Title: Ovis aries JEQ12_011412, Transaldolase

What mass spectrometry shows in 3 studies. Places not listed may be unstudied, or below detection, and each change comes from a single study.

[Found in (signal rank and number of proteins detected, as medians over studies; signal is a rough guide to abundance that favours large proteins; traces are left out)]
• liver — rank 360 of 4800 (1 study)
• lymphatic muscle cells — rank 380 of 770 (1 study)

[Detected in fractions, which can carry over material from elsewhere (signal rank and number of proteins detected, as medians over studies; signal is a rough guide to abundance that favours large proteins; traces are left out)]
• amniotic epithelial cells, microvesicle-depleted culture medium — rank 590 of 2100 (1 study)